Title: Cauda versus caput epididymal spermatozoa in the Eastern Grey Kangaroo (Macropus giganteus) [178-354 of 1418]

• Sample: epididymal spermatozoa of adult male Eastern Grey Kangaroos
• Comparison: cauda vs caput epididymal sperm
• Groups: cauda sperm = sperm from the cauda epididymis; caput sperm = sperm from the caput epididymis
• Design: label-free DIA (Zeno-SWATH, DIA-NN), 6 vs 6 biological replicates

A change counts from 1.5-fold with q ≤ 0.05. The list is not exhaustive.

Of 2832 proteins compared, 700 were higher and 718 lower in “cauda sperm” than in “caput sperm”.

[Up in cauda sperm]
HK1 (hexokinase) from Vombatus ursinus: 3x, 6/6 agree; SOD2 (Superoxide dismutase) from Phascolarctos cinereus: 3x, 6/6 agree; LETM2 (LETM1 domain-containing protein LETM2, mitochondrial) from Phascolarctos cinereus: 3x, 6/6 agree; DYNLL1 (Dynein light chain) from Vombatus ursinus: 3x, 6/6 agree; LOC114052413 (Ketimine reductase mu-crystallin) from Vombatus ursinus: 3x, 6/6 agree; LOC110193499 (LOW QUALITY PROTEIN: ATP-binding cassette sub-family A member 3-like) from Phascolarctos cinereus: 2.9x, 6/6 agree; ESYT1 (Extended synaptotagmin-1) from Phascolarctos cinereus: 2.9x, 6/6 agree; CS (Citrate synthase) from Phascolarctos cinereus: 2.9x, 6/6 agree; CA5B (Carbonic anhydrase) from Vombatus ursinus: 2.9x, 6/6 agree; CARNMT1 (Carnosine N-methyltransferase) from Vombatus ursinus: 2.9x, 6/6 agree; ASPA (Aspartoacylase) from Vombatus ursinus: 2.9x, 6/6 agree.
RSPH6A (Radial spoke head protein 6 homolog A isoform X1) from Phascolarctos cinereus: 2.9x, 6/6 agree; A0A4X2K303 (Dynamin-type G domain-containing protein) from Vombatus ursinus: 2.9x, 6/6 agree; LOC114043289 (EF-hand domain-containing protein) from Vombatus ursinus: 2.9x, 6/6 agree; DECR1 (2,4-dienoyl-CoA reductase [(3E)-enoyl-CoA-producing], mitochondrial) from Vombatus ursinus: 2.9x, 6/6 agree; LOC110199033 (Sodium-coupled neutral amino acid transporter 1-like) from Phascolarctos cinereus: 2.9x, 6/6 agree; CARNMT1 (Carnosine N-methyltransferase) from Phascolarctos cinereus: 2.9x, 6/6 agree; LOC114047643 (Enoyl reductase (ER) domain-containing protein) from Vombatus ursinus: 2.9x, 3/3 agree; PRDX5 (Peroxiredoxin-5) from Phascolarctos cinereus: 2.9x, 6/6 agree; MAN2C1 (alpha-mannosidase) from Phascolarctos cinereus: 2.9x, 6/6 agree; LOC114047010 (Gelsolin) from Vombatus ursinus: 2.8x, 6/6 agree; LOC114043332 (sn-1-specific diacylglycerol lipase ABHD11) from Vombatus ursinus: 2.8x, 6/6 agree.
LOC114029414 (phosphopyruvate hydratase) from Vombatus ursinus: 2.8x, 6/6 agree; QRICH2 (Glutamine-rich protein 2) from Phascolarctos cinereus: 2.8x, 6/6 agree; RSPH9 (Radial spoke head protein 9 homolog) from Vombatus ursinus: 2.8x, 6/6 agree; PAOX (Polyamine oxidase) from Vombatus ursinus: 2.8x, 5/5 agree; DNAH2 (Dynein axonemal heavy chain 2) from Phascolarctos cinereus: 2.8x, 4/4 agree; TUBA3D from Vombatus ursinus: 2.8x, 6/6 agree; LOC110197514 (Histone H2A) from Phascolarctos cinereus: 2.8x, 6/6 agree; PACRG (Parkin coregulated gene protein isoform X2) from Phascolarctos cinereus: 2.8x, 6/6 agree; ME2 (Malic enzyme) from Vombatus ursinus: 2.8x, 6/6 agree; LOC110206774 (Pyruvate dehydrogenase E1 component subunit alpha) from Phascolarctos cinereus: 2.8x, 6/6 agree; COX6B2 (Cytochrome c oxidase subunit) from Vombatus ursinus: 2.8x, 6/6 agree.
A0A4X2MCC4 (Tricarboxylate transport protein, mitochondrial) from Vombatus ursinus: 2.7x, 6/6 agree; DNAI1 (Dynein axonemal intermediate chain 1) from Phascolarctos cinereus: 2.7x, 6/6 agree; DNAL1 (Dynein axonemal light chain 1) from Vombatus ursinus: 2.7x, 6/6 agree; CFAP52 (Cilia- and flagella-associated protein 52) from Phascolarctos cinereus: 2.7x, 6/6 agree; ACTRT3 (Actin related protein T3) from Vombatus ursinus: 2.7x, 4/4 agree; DBI (Acyl-CoA-binding protein) from Vombatus ursinus: 2.7x, 6/6 agree; PRKAR2A (cAMP-dependent protein kinase type II-alpha regulatory subunit) from Phascolarctos cinereus: 2.7x, 6/6 agree; CSNK1G1 (non-specific serine/threonine protein kinase) from Phascolarctos cinereus: 2.7x, 5/5 agree; GK (glycerol kinase) from Phascolarctos cinereus: 2.7x, 6/6 agree; RANBP17 (RAN binding protein 17) from Vombatus ursinus: 2.7x, 6/6 agree; LOC110193114 (Very long-chain specific acyl-CoA dehydrogenase, mitochondrial) from Phascolarctos cinereus: 2.7x, 6/6 agree.
FER (Tyrosine-protein kinase) from Phascolarctos cinereus: 2.7x, 3/3 agree; ACADSB (Short/branched chain specific acyl-CoA dehydrogenase, mitochondrial) from Phascolarctos cinereus: 2.7x, 6/6 agree; INPP1 (Inositol polyphosphate 1-phosphatase) from Phascolarctos cinereus: 2.7x, 6/6 agree; A0A4X2L5V6 (Fructose-1,6-bisphosphatase 1) from Vombatus ursinus: 2.7x, 4/4 agree; AUH (Methylglutaconyl-CoA hydratase, mitochondrial) from Phascolarctos cinereus: 2.7x, 6/6 agree; ENO3 (Beta-enolase) from Phascolarctos cinereus: 2.7x, 4/4 agree; CFAP276 (Cilia and flagella associated protein 276) from Vombatus ursinus: 2.7x, 6/6 agree; POR (NADPH--cytochrome P450 reductase) from Vombatus ursinus: 2.7x, 6/6 agree; ACADVL (Very long-chain specific acyl-CoA dehydrogenase, mitochondrial) from Vombatus ursinus: 2.6x, 6/6 agree; ADSL (Adenylosuccinate lyase) from Vombatus ursinus: 2.6x, 6/6 agree; LOC114029806 (IF rod domain-containing protein) from Vombatus ursinus: 2.6x, 3/3 agree.
CCDC180 (Coiled-coil domain-containing protein 180 isoform X1) from Phascolarctos cinereus: 2.6x, 4/4 agree; LOC114043057 (m7GpppN-mRNA hydrolase NUDT17) from Vombatus ursinus: 2.6x, 6/6 agree; LOC110214904 (Radial spoke head 1 homolog) from Phascolarctos cinereus: 2.6x, 6/6 agree; ALPL (Alkaline phosphatase) from Vombatus ursinus: 2.6x, 4/4 agree; MORN2 (MORN repeat containing 2) from Vombatus ursinus: 2.6x, 4/4 agree; LOC110216880 (Disintegrin and metalloproteinase domain-containing protein 30-like) from Phascolarctos cinereus: 2.6x, 6/6 agree; RENBP (N-acylglucosamine 2-epimerase) from Phascolarctos cinereus: 2.6x, 6/6 agree; GAS8 (Dynein regulatory complex subunit 4) from Phascolarctos cinereus: 2.6x, 6/6 agree; LOC114030441 (Glycerol-3-phosphate dehydrogenase [NAD(+)]) from Vombatus ursinus: 2.6x, 6/6 agree; ABHD10 (Palmitoyl-protein thioesterase ABHD10, mitochondrial) from Vombatus ursinus: 2.6x, 6/6 agree; CFAP91 (Cilia- and flagella-associated protein 91) from Vombatus ursinus: 2.6x, 6/6 agree.
RSPH9 (Radial spoke head protein 9 homolog) from Phascolarctos cinereus: 2.6x, 6/6 agree; AK8 (Adenylate kinase 8) from Phascolarctos cinereus: 2.6x, 6/6 agree; CFAP70 (Cilia and flagella associated protein 70) from Vombatus ursinus: 2.6x, 4/4 agree; SPAG16 (Sperm-associated antigen 16 protein) from Phascolarctos cinereus: 2.6x, 6/6 agree; ODF3 (Outer dense fiber protein 3) from Phascolarctos cinereus: 2.6x, 6/6 agree; LOC110219648 (Tubulin alpha chain) from Phascolarctos cinereus: 2.6x, 6/6 agree; PGAM2 (Phosphoglycerate mutase) from Vombatus ursinus: 2.6x, 6/6 agree; PPEF1 (Serine/threonine-protein phosphatase with EF-hands) from Vombatus ursinus: 2.6x, 6/6 agree; CSNK2B (Casein kinase II subunit beta) from Vombatus ursinus: 2.6x, 6/6 agree; PFKP (ATP-dependent 6-phosphofructokinase) from Vombatus ursinus: 2.6x, 6/6 agree; SPEF2 (Calponin-homology (CH) domain-containing protein) from Vombatus ursinus: 2.6x, 4/4 agree.

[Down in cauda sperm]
HSPA2 (Heat shock-related 70 kDa protein 2) from Vombatus ursinus: 3.8x, 6/6 agree; PYCR3 (Pyrroline-5-carboxylate reductase) from Phascolarctos cinereus: 3.8x, 6/6 agree; COL6A3 (Collagen alpha-3(VI) chain) from Vombatus ursinus: 3.8x, 2/2 agree; STT3A (Dolichyl-diphosphooligosaccharide--protein glycosyltransferase subunit STT3A) from Vombatus ursinus: 3.7x, 6/6 agree; CALR (Calreticulin) from Phascolarctos cinereus: 3.7x, 6/6 agree; HACD2 (Very-long-chain (3R)-3-hydroxyacyl-CoA dehydratase) from Phascolarctos cinereus: 3.7x, 4/4 agree; MANF (Mesencephalic astrocyte derived neurotrophic factor) from Vombatus ursinus: 3.7x, 6/6 agree; CISD2 (CDGSH iron-sulfur domain-containing protein 2) from Vombatus ursinus: 3.7x, 6/6 agree; LOC110220192 (NACHT, LRR and PYD domains-containing protein 14-like) from Phascolarctos cinereus: 3.6x, 5/5 agree; LOC110200363 (5'-nucleotidase domain-containing protein 2-like) from Phascolarctos cinereus: 3.6x, 5/5 agree; SELENOI (Ethanolaminephosphotransferase 1) from Vombatus ursinus: 3.5x, 2/2 agree; AMT (Aminomethyltransferase) from Vombatus ursinus: 3.5x, 3/3 agree; GPD2 (Glycerol-3-phosphate dehydrogenase) from Phascolarctos cinereus: 3.5x, 6/6 agree; LOC110194123 (peptidylprolyl isomerase) from Phascolarctos cinereus: 3.5x, 6/6 agree; EIF4G2 (Eukaryotic translation initiation factor 4 gamma 2) from Vombatus ursinus: 3.5x, 2/2 agree; CRELD2 (protein disulfide-isomerase) from Phascolarctos cinereus: 3.5x, 5/5 agree; GUSB (Beta-glucuronidase) from Vombatus ursinus: 3.5x, 2/2 agree; HACL1 (2-hydroxyacyl-CoA lyase 1) from Phascolarctos cinereus: 3.5x, 6/6 agree; LMF2 (Lipase maturation factor) from Vombatus ursinus: 3.4x, 6/6 agree; GLG1 (Golgi apparatus protein 1) from Vombatus ursinus: 3.4x, 6/6 agree; PDIA6 (Protein disulfide-isomerase A6) from Vombatus ursinus: 3.4x, 6/6 agree; PGP (Glycerol-3-phosphate phosphatase) from Vombatus ursinus: 3.4x, 6/6 agree; CALU (Calumenin) from Phascolarctos cinereus: 3.4x, 6/6 agree; LOC110209480 (Glutathione S-transferase omega) from Phascolarctos cinereus: 3.4x, 6/6 agree; COTL1 (Coactosin-like protein) from Vombatus ursinus: 3.3x, 6/6 agree; FERMT1 (FERM domain containing kindlin 1) from Vombatus ursinus: 3.3x, 2/2 agree; CYB5R3 (NADH-cytochrome b5 reductase) from Vombatus ursinus: 3.3x, 4/4 agree; EPCAM (Epithelial cell adhesion molecule) from Phascolarctos cinereus: 3.2x, 6/6 agree; TUSC3 (Tumor suppressor candidate 3) from Vombatus ursinus: 3.2x, 6/6 agree; MYL6 (Myosin light polypeptide 6 isoform X2) from Phascolarctos cinereus: 3.1x, 6/6 agree.
TPM4 (Tropomyosin alpha-4 chain isoform X2) from Phascolarctos cinereus: 3.1x, 5/5 agree; PLGRKT (Plasminogen receptor with a C-terminal lysine) from Vombatus ursinus: 3.1x, 6/6 agree; LOC114040494 (Spermatogenesis-associated protein 20) from Vombatus ursinus: 3.1x, 6/6 agree; CD2AP (CD2-associated protein) from Vombatus ursinus: 3.1x, 6/6 agree; CORO1B (Coronin) from Vombatus ursinus: 3.1x, 6/6 agree; COL6A3 (Collagen alpha-3(VI) chain) from Phascolarctos cinereus: 3.1x, 3/3 agree; LOC110198459 (Alpha-N-acetylglucosaminidase) from Phascolarctos cinereus: 3.1x, 6/6 agree; PNP (Purine nucleoside phosphorylase) from Phascolarctos cinereus: 3.1x, 6/6 agree; COL1A2 (Collagen type I alpha 2 chain) from Vombatus ursinus: 3.1x, 2/2 agree; GORASP2 (Golgi reassembly stacking protein 2) from Vombatus ursinus: 3x, 5/5 agree; HMGB3 (High mobility group protein B3) from Phascolarctos cinereus: 3x, 6/6 agree; HYOU1 (Hypoxia up-regulated protein 1) from Phascolarctos cinereus: 3x, 6/6 agree; TCP11 (T-complex protein 11 homolog isoform X1) from Phascolarctos cinereus: 3x, 2/2 agree; TMEM165 (GDT1 family protein) from Vombatus ursinus: 3x, 3/3 agree; AKAP4 (LOW QUALITY PROTEIN: A-kinase anchor protein 4) from Phascolarctos cinereus: 3x, 6/6 agree; LOC110197386 (Adenylate kinase isoenzyme 1-like isoform X1) from Phascolarctos cinereus: 2.9x, 2/2 agree; LMBRD2 (LMBR1 domain-containing protein 2 isoform X1) from Phascolarctos cinereus: 2.9x, 3/3 agree; ANXA11 (Annexin) from Phascolarctos cinereus: 2.9x, 6/6 agree; CNOT1 (CCR4-NOT transcription complex subunit 1) from Vombatus ursinus: 2.9x, 2/2 agree; SPCS2 (Signal peptidase complex subunit 2) from Phascolarctos cinereus: 2.9x, 6/6 agree; PGM5 (Phosphoglucomutase-like protein 5) from Phascolarctos cinereus: 2.9x, 4/4 agree; OSTC (Oligosaccharyltransferase complex subunit) from Phascolarctos cinereus: 2.9x, 6/6 agree; PAM (Peptidyl-glycine alpha-amidating monooxygenase isoform X1) from Phascolarctos cinereus: 2.9x, 2/2 agree; A0A4X2L1B2 (Large ribosomal subunit protein P2) from Vombatus ursinus: 2.8x, 6/6 agree; POGLUT1 (Protein O-glucosyltransferase 1 isoform X1) from Phascolarctos cinereus: 2.8x, 2/2 agree; LOC114040579 (A-kinase anchor 110kDa C-terminal domain-containing protein) from Vombatus ursinus: 2.8x, 6/6 agree; PPIA (Peptidyl-prolyl cis-trans isomerase) from Phascolarctos cinereus: 2.8x, 6/6 agree; PDIA3 (Protein disulfide-isomerase) from Vombatus ursinus: 2.8x, 6/6 agree; FMO5 (Flavin-containing monooxygenase 5) from Vombatus ursinus: 2.8x, 2/2 agree; PRRC1 (Protein PRRC1) from Vombatus ursinus: 2.8x, 6/6 agree.
GAA (Lysosomal alpha-glucosidase) from Vombatus ursinus: 2.8x, 3/3 agree; VIM (Vimentin) from Phascolarctos cinereus: 2.8x, 6/6 agree; ARL1 (ADP-ribosylation factor-like protein 1) from Phascolarctos cinereus: 2.8x, 6/6 agree; ARF5 (ADP-ribosylation factor) from Phascolarctos cinereus: 2.8x, 5/5 agree; MAN2B1 (Alpha-mannosidase) from Vombatus ursinus: 2.8x, 6/6 agree; CA3 (Carbonic anhydrase) from Phascolarctos cinereus: 2.8x, 6/6 agree; ALDH3A2 (Aldehyde dehydrogenase) from Phascolarctos cinereus: 2.8x, 6/6 agree; ACPP (acid phosphatase) from Phascolarctos cinereus: 2.8x, 6/6 agree; EML2 (Echinoderm microtubule-associated protein-like 2 isoform X3) from Phascolarctos cinereus: 2.7x, 2/2 agree; PTPN11 (Tyrosine-protein phosphatase non-receptor type) from Vombatus ursinus: 2.7x, 2/2 agree; NSDHL (Sterol-4-alpha-carboxylate 3-dehydrogenase, decarboxylating) from Phascolarctos cinereus: 2.7x, 6/6 agree; CLMN (Calmin) from Vombatus ursinus: 2.7x, 6/6 agree; LOC110213757 (Uncharacterized protein C12orf60 homolog) from Phascolarctos cinereus: 2.7x, 6/6 agree; VAT1L (Synaptic vesicle membrane protein VAT-1 homolog-like) from Phascolarctos cinereus: 2.7x, 6/6 agree; LOC110211154 (Uncharacterized protein LOC110211154 isoform X1) from Phascolarctos cinereus: 2.7x, 6/6 agree; LOC114046439 (D-3-phosphoglycerate dehydrogenase) from Vombatus ursinus: 2.7x, 6/6 agree; HEXA (Beta-hexosaminidase) from Vombatus ursinus: 2.7x, 6/6 agree.

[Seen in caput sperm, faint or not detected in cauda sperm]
FAR2 (Fatty acyl-CoA reductase) from Vombatus ursinus: 6/6 replicates; EMILIN2 (EMILIN-2) from Phascolarctos cinereus: 6/6 replicates; LOC114054079 (Hydroxyacid-oxoacid transhydrogenase, mitochondrial) from Vombatus ursinus: 6/6 replicates; LOC114051888 (P-type domain-containing protein) from Vombatus ursinus: 6/6 replicates; ASNS (Asparagine synthetase [glutamine-hydrolyzing]) from Vombatus ursinus: 6/6 replicates; CAPN5 (LOW QUALITY PROTEIN: calpain-5) from Phascolarctos cinereus: 5/6 replicates; SERINC1 (Serine incorporator 1) from Vombatus ursinus: 5/6 replicates; CTSF (Cathepsin F) from Phascolarctos cinereus: 6/6 replicates; LOC110219482 (Probable hydrolase PNKD) from Phascolarctos cinereus: 6/6 replicates; HSPA13 (Heat shock 70 kDa protein 13) from Vombatus ursinus: 6/6 replicates; LACTB (Serine beta-lactamase-like protein LACTB, mitochondrial) from Vombatus ursinus: 5/6 replicates; ERMP1 (Endoplasmic reticulum metallopeptidase 1) from Vombatus ursinus: 5/6 replicates.
AMBP (Protein AMBP) from Vombatus ursinus: 5/6 replicates; KIF1BP (KIF-binding protein) from Phascolarctos cinereus: 5/6 replicates; PYCR2 (Pyrroline-5-carboxylate reductase) from Phascolarctos cinereus: 6/6 replicates; B3GAT3 (Galactosylgalactosylxylosylprotein 3-beta-glucuronosyltransferase) from Vombatus ursinus: 6/6 replicates; STAT1 (Signal transducer and activator of transcription) from Phascolarctos cinereus: 6/6 replicates; SIDT1 (SID1 transmembrane family member 1 isoform X1) from Phascolarctos cinereus: 5/6 replicates; VSTM2L (V-set and transmembrane domain-containing protein 2-like protein) from Vombatus ursinus: 5/6 replicates; PYCR1 (Pyrroline-5-carboxylate reductase) from Phascolarctos cinereus: 6/6 replicates; MAP1S (Microtubule associated protein 1S) from Vombatus ursinus: 5/6 replicates; KIAA1324 (UPF0577 protein KIAA1324 homolog isoform X2) from Phascolarctos cinereus: 6/6 replicates; AARS2 (Alanine--tRNA ligase) from Vombatus ursinus: 5/6 replicates.